Title: rhlB (ATP-dependent RNA helicase RhlB) in Pseudomonas aeruginosa [Q9HXE5]

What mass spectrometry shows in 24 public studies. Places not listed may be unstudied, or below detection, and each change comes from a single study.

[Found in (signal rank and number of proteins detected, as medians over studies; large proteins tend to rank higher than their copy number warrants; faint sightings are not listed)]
  cultured cells | rank 580 of 2700 (19 studies, middle half 440 to 790)
  intracellular in epithelial cells (Pseudomonas aeruginosa with Homo sapiens) | rank 920 of 4200 (1 study)
  cultured cells (Pseudomonas aeruginosa with Pseudomonas phage phiKZ) | rank 810 of 3000 (2 studies, 420 to 1200)
  cultured cells (Pseudomonas aeruginosa with Pseudomonas phage WCHPA-P1) | rank 1000 of 3400 (1 study)
  pellicle biofilm | rank 1200 of 1800 (1 study)

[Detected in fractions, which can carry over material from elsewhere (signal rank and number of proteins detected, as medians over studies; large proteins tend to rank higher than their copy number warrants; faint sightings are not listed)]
  cultured cells, polyphosphate granule-enriched pellet | rank 72 of 720 (1 study)
  cultured cells, extracellular vesicles | rank 160 of 1800 (1 study)
  cultured cells, membranes | rank 740 of 3600 (1 study)

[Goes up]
  SsoPox W263I lactonase vs inactive SsoPox 5A8, in Pseudomonas aeruginosa PA14 cultures: 2.5-fold (n=4)
  GcL lactonase vs inactive SsoPox 5A8, in Pseudomonas aeruginosa PA14 cultures: 2.3-fold (n=4)
  nutrient-replete growth vs 48 h nitrogen starvation, in Pseudomonas aeruginosa UCBPP-PA14 cells in MOPS minimal medium: 2.2-fold (n=4)